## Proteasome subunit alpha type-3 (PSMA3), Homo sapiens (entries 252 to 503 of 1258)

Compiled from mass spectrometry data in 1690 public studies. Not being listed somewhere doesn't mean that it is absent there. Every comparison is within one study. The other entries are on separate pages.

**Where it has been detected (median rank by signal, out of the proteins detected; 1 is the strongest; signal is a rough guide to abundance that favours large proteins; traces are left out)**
* bone marrow mesenchymal stem cells; no. 460 of 4000 (3 studies, 250 to 850)
* A2780 cells; no. 570 of 6100 (4 studies, 280 to 1100)
* U-937 cells; no. 510 of 4900 (7 studies, 280 to 780)
* iPSC-derived microglia; no. 500 of 4800 (4 studies, 320 to 630)
* hTERT-BJ-5ta fibroblasts; no. 350 of 2300 (1 study)
* PL-21 cells; no. 550 of 5700 (1 study)
* gastric cancer cell lines; no. 630 of 7500 (1 study)
* lymph node perfusate; no. 280 of 1500 (1 study)
* P12-ICHIKAWA cells; no. 420 of 3300 (1 study)
* RPMI-8226 cells; no. 580 of 6200 (2 studies, 440 to 720)
* DLD-1 cells; no. 450 of 3800 (9 studies, middle half 400 to 460)
* PNT1A cells; no. 540 of 5300 (1 study)
* umbilical cord blood; no. 340 of 2200 (1 study)
* SUM159PT cells; no. 550 of 5600 (6 studies, 240 to 1400)
* skin mast cells; no. 400 of 2900 (1 study)
* thrombus; no. 310 of 1800 (2 studies)
* dermal lymphatic endothelial cells; no. 500 of 4600 (1 study)
* HEK293A cells; no. 490 of 4400 (1 study)
* HT-29 cells; no. 630 of 7100 (6 studies, 330 to 1700)
* THP-1 cells (Homo sapiens with Semliki Forest virus); no. 520 of 4900 (1 study)
* rectal cancer; no. 470 of 4000 (1 study)
* HFFF-TERT fibroblasts (Homo sapiens with human cytomegalovirus); no. 560 of 5800 (1 study)
* EA.hy926 cells; no. 660 of 7900 (2 studies, 450 to 870)
* SNU-475 cells; no. 240 of 1000 (1 study)
* aortic endothelial cells; no. 590 of 6100 (2 studies, 480 to 690)
* HMEC-1 cells; no. 430 of 3300 (1 study)
* germinal vesicle oocytes; no. 580 of 6000 (1 study)
* keratinocytes; no. 480 of 4100 (6 studies, 300 to 770)
* LX-2 cells; no. 640 of 7300 (2 studies)
* iPSC-derived neurons; no. 620 of 6800 (6 studies, 600 to 1500)
* A549-ACE2 cells; no. 570 of 5700 (3 studies, 280 to 680)
* HEK293T cells; no. 530 of 4900 (49 studies, middle half 400 to 780)
* LN-18 cells; no. 360 of 2300 (1 study)
* HEL92.1.7 cells; no. 580 of 5800 (1 study)
* A549 cells (Homo sapiens with Influenza B virus); no. 550 of 5300 (1 study)
* lentoid bodies; no. 710 of 8700 (1 study)
* H460 cells; no. 520 of 4800 (2 studies, 490 to 560)
* epithelium overlying fibroblastic foci; no. 380 of 2500 (1 study)
* olfactory neuroepithelial cells; no. 410 of 2900 (1 study)
* 2-cell embryo; no. 590 of 6100 (1 study)
* iPSC-derived neuronal cells; no. 660 of 7600 (1 study)
* infected red blood cells (Plasmodium falciparum with Homo sapiens); no. 330 of 1900 (1 study)
* THP-1 cells; no. 510 of 4400 (20 studies, middle half 330 to 650)
* SET-2 cells; no. 590 of 5900 (1 study)
* PEER cells; no. 440 of 3400 (1 study)
* RKO cells; no. 550 of 5200 (9 studies, middle half 470 to 910)
* AML blasts; no. 580 of 5800 (2 studies, 350 to 810)
* HEK293 cells; no. 560 of 5400 (53 studies, middle half 420 to 690)
* sweat; no. 230 of 920 (2 studies, 230 to 240)
* JSQ-3 cells; no. 440 of 3300 (1 study)
* colon cancer cells; no. 600 of 6100 (1 study)
* umbilical vein endothelial cells; no. 490 of 4100 (6 studies, 370 to 930)
* SW620 cells; no. 550 of 5000 (6 studies, 460 to 820)
* Capan-2 cells; no. 380 of 2400 (3 studies, 370 to 380)
* nasal secretions; no. 290 of 1400 (1 study)
* HCT116 cells; no. 550 of 5100 (34 studies, middle half 420 to 930)
* HaCaT cells; no. 390 of 2500 (9 studies, middle half 360 to 440)
* HFF-1 cells; no. 530 of 4700 (4 studies, 350 to 650)
* bladder cancer cell lines; no. 540 of 4900 (1 study)
* MDA-MB-468 cells; no. 580 of 5600 (5 studies, 560 to 1400)
* liver endothelial cells; no. 710 of 8400 (1 study)
* HPB-ALL cells; no. 440 of 3200 (1 study)
* KG-1 cells; no. 600 of 6000 (1 study)
* cortical organoids; no. 540 of 4800 (5 studies, 320 to 640)
* NCI-H838 cells; no. 440 of 3100 (1 study)
* urothelial tumoroids; no. 480 of 3800 (1 study)
* NB1 cells; no. 710 of 8300 (2 studies, 380 to 1000)
* RPTEC/TERT1 cells; no. 450 of 3300 (2 studies, 380 to 520)
* Panc-1 cells; no. 580 of 5600 (8 studies, middle half 470 to 740)
* coronary artery smooth muscle cells; no. 470 of 3600 (2 studies, 400 to 540)
* ERα-CALUX cells; no. 540 of 4700 (1 study)
* Mono-Mac-6 cells; no. 600 of 6000 (1 study)
* OE33 cells; no. 530 of 4600 (2 studies, 340 to 720)
* A549-ACE2 cells (Homo sapiens with Severe acute respiratory syndrome coronavirus 2); no. 590 of 5700 (3 studies, 280 to 650)
* THP-1 macrophages; no. 440 of 3200 (11 studies, middle half 330 to 480)
* Huh7 cells; no. 650 of 6900 (13 studies, middle half 600 to 700)
* OCI-AML2 cells; no. 570 of 5200 (2 studies, 370 to 780)
* pluripotent stem cells; no. 600 of 5600 (1 study)
* HPDE cells; no. 400 of 2500 (1 study)
* SUIT-2 cells; no. 380 of 2300 (2 studies, 360 to 400)
* HBEC3-KT cells; no. 540 of 4600 (1 study)
* blood neutrophils; no. 490 of 3800 (9 studies, middle half 280 to 760)
* teratoma; no. 470 of 3400 (1 study)
* iPSC-derived podocytes; no. 460 of 3400 (1 study)
* skull bone marrow; no. 530 of 4300 (1 study)
* liver sinusoidal endothelial cells; no. 660 of 6800 (1 study)
* LOUCY cells; no. 480 of 3600 (1 study)
* tumor pericytes; no. 600 of 5600 (1 study)
* pluripotent stem cell-derived neurons; no. 510 of 4100 (1 study)
* ocular surface; no. 320 of 1600 (1 study)
* T47D cells; no. 520 of 4300 (8 studies, middle half 430 to 670)
* HLE-B3 cells; no. 550 of 4600 (1 study)
* liver metastasis; no. 680 of 7000 (1 study)
* olfactory mucosa; no. 470 of 3300 (1 study)
* brain organoids (Homo sapiens with Oropouche virus); no. 590 of 5200 (1 study)
* blood outgrowth endothelial cells; no. 740 of 8300 (1 study)
* MDA-MB-231 cells; no. 530 of 4100 (40 studies, middle half 380 to 760)
* ABC-1 cells; no. 470 of 3300 (1 study)
* KBM-7 cells; no. 710 of 7500 (1 study)
* MCF7 cells; no. 530 of 4200 (37 studies, middle half 400 to 720)
* Caco-2 cells (Homo sapiens with Severe acute respiratory syndrome coronavirus 2); no. 590 of 5100 (4 studies, 420 to 1000)
* LP-1 cells; no. 740 of 8100 (1 study)
* hepatic stellate cells; no. 660 of 6400 (1 study)
* induced hepatocytes; no. 630 of 5900 (1 study)
* colon goblet cells; no. 680 of 6800 (1 study)
* exocrine pancreas; no. 630 of 5800 (2 studies, 370 to 900)
* pancreatic tumor; no. 590 of 5100 (4 studies, 400 to 1000)
* EOL-1 cells; no. 640 of 5900 (1 study)
* 3D bone model; no. 480 of 3300 (1 study)
* LNCaP AI cells; no. 680 of 6700 (1 study)
* N/TERT keratinocytes; no. 570 of 4700 (1 study)
* H226 cells; no. 470 of 3100 (1 study)
* Huh-7 Lunet cells; no. 430 of 2700 (1 study)
* Huh7 xenograft tumor (Homo sapiens with Mus musculus); no. 560 of 4400 (1 study)
* A549 cells (Homo sapiens with Simian adenovirus Y25 with Severe acute respiratory syndrome coronavirus 2); no. 670 of 6400 (1 study)
* NBL-S cells; no. 520 of 3900 (1 study)
* MNT-1 cells; no. 640 of 5800 (2 studies, 470 to 810)
* NCI-H2030 cells; no. 630 of 5600 (2 studies, 520 to 730)
* SeAx cells; no. 490 of 3500 (1 study)
* U251 cells; no. 620 of 5400 (3 studies, 610 to 730)
* mature monocyte-derived dendritic cells; no. 520 of 3800 (1 study)
* NALM-6 cells; no. 760 of 8100 (1 study)
* CD8+ CAR-T cells; no. 670 of 6400 (1 study)
* A549-ACE2 cells (Homo sapiens with Severe acute respiratory syndrome-related coronavirus); no. 640 of 5700 (1 study)
* T-REx-293 cells; no. 710 of 7100 (2 studies, 610 to 810)
* MEG-01 cells; no. 720 of 7300 (2 studies, 690 to 760)
* embryoid bodies; no. 720 of 7200 (1 study)
* cardiac endothelial cells; no. 780 of 8400 (1 study)
* NLF cells; no. 510 of 3600 (1 study)
* bone marrow leukemic blasts; no. 400 of 2200 (1 study)
* HepG2 cells; no. 650 of 5800 (21 studies, middle half 450 to 880)
* SW48 cells; no. 500 of 3400 (1 study)
* SK-N-BE(2)-C cells; no. 580 of 4700 (1 study)
* MOLT-16 cells; no. 490 of 3400 (1 study)
* iPSC-derived astrocytes; no. 700 of 6800 (4 studies, 560 to 1400)
* OCI-AML3 cells; no. 560 of 4300 (3 studies, 400 to 630)
* ovarian tumor; no. 730 of 7300 (3 studies, 650 to 810)
* SK-MEL-28 cells; no. 720 of 7000 (2 studies, 560 to 880)
* lung endothelial cells; no. 790 of 8500 (1 study)
* kidney endothelial cells; no. 800 of 8500 (1 study)
* B cells; no. 460 of 2900 (3 studies, 260 to 1300)
* medulloblastoma; no. 760 of 7700 (2 studies, 610 to 910)
* ovarian carcinoma; no. 580 of 4400 (1 study)
* NB4 cells; no. 610 of 4900 (2 studies, 550 to 660)
* myotubes; no. 440 of 2500 (3 studies, 380 to 680)
* cholangiocytes; no. 750 of 7500 (1 study)
* GAMG cells; no. 730 of 7000 (2 studies, 480 to 980)
* infrarenal aorta; no. 420 of 2300 (1 study)
* MelJuSo cells; no. 620 of 5000 (2 studies, 500 to 750)
* LM3 cells; no. 640 of 5300 (1 study)
* KGN cells; no. 560 of 4100 (3 studies, 550 to 680)
* myoblasts (Homo sapiens with Zika virus); no. 500 of 3300 (1 study)
* prostate cancer cells; no. 740 of 7100 (3 studies, 690 to 960)
* bone marrow reticulocytes; no. 370 of 1700 (1 study)
* SUP-T1 cells; no. 460 of 2700 (2 studies, 350 to 560)
* skin epidermis; no. 140 of 240 (1 study)
* UPMD2 cells; no. 500 of 3200 (1 study)
* intracranial artery; no. 180 of 420 (1 study)
* platelets; no. 510 of 3300 (6 studies, 310 to 910)
* LNCaP-abl cells; no. 390 of 1900 (1 study)
* NCI-H1568 cells; no. 760 of 7200 (1 study)
* breast cell lines; no. 430 of 2300 (1 study)
* pheochromocytoma cells; no. 540 of 3600 (1 study)
* liver; no. 610 of 4700 (21 studies, middle half 490 to 750)
* synovial membrane; no. 750 of 7000 (1 study)
* peripheral blood mononuclear cells; no. 690 of 5900 (5 studies, 600 to 900)
* GP2d cells; no. 710 of 6200 (1 study)
* H4 cells; no. 640 of 5100 (1 study)
* MCF7 and T47D cells; no. 780 of 7400 (1 study)
* UM-UC-3 cells; no. 580 of 4100 (2 studies, 490 to 670)
* H1688 cells; no. 420 of 2200 (1 study)
* HGEK-16 gingival keratinocytes (Homo sapiens with Aggregatibacter aphrophilus); no. 520 of 3300 (1 study)
* PLB-985 cells; no. 700 of 5900 (1 study)
* H441 cells; no. 790 of 7600 (3 studies, 700 to 1100)
* meningioma; no. 420 of 2100 (1 study)
* anterior lens capsule; no. 670 of 5500 (1 study)
* DKFZ-BT66 cells; no. 690 of 5700 (1 study)
* OMM2.3 cells; no. 530 of 3300 (1 study)
* meninges; no. 480 of 2800 (2 studies, 410 to 560)
* HFFF-TERT fibroblasts (Homo sapiens with Vaccinia virus); no. 770 of 6900 (2 studies, 480 to 1100)
* A-498 cells; no. 670 of 5300 (2 studies, 650 to 700)
* ACHN cells; no. 540 of 3400 (1 study)
* macrophages; no. 550 of 3600 (2 studies, 440 to 670)
* SK-HEP-1 cells; no. 560 of 3600 (1 study)
* endothelial colony forming cells; no. 840 of 8300 (1 study)
* SGBS preadipocytes; no. 470 of 2600 (1 study)
* CFPAC-1 cells; no. 430 of 2200 (2 studies, 420 to 440)
* subcutaneous adipose tissue; no. 520 of 3100 (4 studies, 320 to 630)
* SW1990 cells; no. 780 of 7000 (1 study)
* astrocytes; no. 590 of 4000 (3 studies, 520 to 640)
* iPSC-derived cortical neurons; no. 690 of 5500 (2 studies, 550 to 820)
* proximal colon; no. 370 of 1600 (1 study)
* pancreatic stellate cells; no. 490 of 2800 (2 studies, 430 to 550)
* AGS cells; no. 680 of 5300 (3 studies, 530 to 880)
* cerebellar white matter; no. 280 of 890 (1 study)
* intervertebral disc (Homo sapiens with Mycobacterium tuberculosis); no. 350 of 1400 (1 study)
* KARPAS-45 cells; no. 550 of 3400 (1 study)
* iPSC-derived macrophages; no. 640 of 4500 (4 studies, 480 to 910)
* stem cell-derived islets; no. 650 of 4700 (1 study)
* bronchial epithelial cells (Homo sapiens with Severe acute respiratory syndrome-related coronavirus); no. 700 of 5400 (1 study)
* ME-1 cells; no. 720 of 5800 (1 study)
* cervical squamous cell carcinoma cells; no. 760 of 6300 (1 study)
* Ewing sarcoma xenograft tumors (Homo sapiens with Mus musculus); no. 720 of 5600 (1 study)
* dorsal subventricular zone; no. 270 of 770 (1 study)
* pleura; no. 720 of 5500 (1 study)
* NCI-H1650 cells; no. 560 of 3300 (1 study)
* Caki-2 cells; no. 440 of 2100 (2 studies, 420 to 460)
* vertebral bone marrow; no. 270 of 760 (1 study)
* terminal ileum; no. 380 of 1500 (1 study)
* peripheral blood leukemia cells; no. 720 of 5600 (3 studies, 660 to 740)
* AC16 cells; no. 780 of 6500 (2 studies, 670 to 880)
* circulating osteoprogenitor cells; no. 520 of 2900 (1 study)
* bone marrow stromal cells; no. 510 of 2800 (2 studies, 230 to 800)
* distal colon; no. 380 of 1600 (1 study)
* pancreatic cancer cell lines; no. 570 of 3500 (1 study)
* THP-1 macrophages (Homo sapiens with Vaccinia virus); no. 820 of 7200 (1 study)
* hESC-derived organoids; no. 820 of 7200 (1 study)
* placenta; no. 390 of 1600 (3 studies, 360 to 630)
* myoblasts; no. 500 of 2700 (2 studies, 460 to 540)
* bone marrow plasma cells; no. 680 of 4900 (2 studies, 580 to 790)
* Hs 766T cells; no. 480 of 2400 (2 studies, 470 to 490)
* bronchial epithelial cells (Homo sapiens with Severe acute respiratory syndrome coronavirus 2); no. 710 of 5400 (1 study)
* gingival crevicular fluid; no. 290 of 880 (1 study)
* RS4;11 cells; no. 740 of 5800 (1 study)
* tear fluid; no. 480 of 2400 (7 studies, 160 to 630)
* AsPC-1 cells; no. 620 of 4000 (3 studies, 500 to 1000)
* PeTa cells; no. 590 of 3700 (1 study)
* BE(2)-C cells; no. 720 of 5400 (2 studies, 480 to 960)
* SK-N-SH cells (Homo sapiens with Japanese encephalitis virus); no. 550 of 3200 (1 study)
* naive B cells; no. 560 of 3300 (2 studies, 440 to 680)
* hepatocytes; no. 580 of 3500 (7 studies, 430 to 800)
* CD3+ T cells; no. 550 of 3100 (1 study)
* left atrium; no. 710 of 5300 (1 study)
* TEX cells; no. 810 of 6800 (1 study)
* mesenchymal stem cells; no. 680 of 4800 (4 studies, 640 to 810)
* lung tumor; no. 680 of 4700 (5 studies, 360 to 1200)
* fibroblastic foci; no. 440 of 2000 (2 studies, 270 to 620)
* N/TERT-1 keratinocytes; no. 820 of 6900 (1 study)
* SK-N-BE(2) cells (Homo sapiens with Human alphaherpesvirus 3); no. 740 of 5600 (1 study)
* iPSC-derived cardiac cells; no. 820 of 6800 (1 study)
* intermediate monocytes; no. 630 of 4100 (1 study)
* NCI-H292 cells; no. 450 of 2000 (1 study)
* cytotrophoblast progenitor cells; no. 540 of 2900 (1 study)
* Hs68 cells; no. 340 of 1200 (1 study)
* HFFF-TERT fibroblasts; no. 830 of 6900 (2 studies, 470 to 1200)
* A549 cells (Homo sapiens with Severe acute respiratory syndrome coronavirus 2); no. 640 of 4100 (4 studies, 580 to 970)
* SK-N-SH cells (Homo sapiens with West Nile virus); no. 570 of 3200 (1 study)
* SK-N-SH cells (Homo sapiens with Severe acute respiratory syndrome coronavirus 2); no. 680 of 4600 (1 study)
* HUVEC-CS cells; no. 770 of 5900 (1 study)
* SK-N-SH cells; no. 580 of 3300 (1 study)
* BT-549 cells; no. 770 of 5900 (4 studies, 470 to 1100)
* mature monocyte-derived dendritic cells (Homo sapiens with human herpesvirus 1); no. 620 of 3800 (1 study)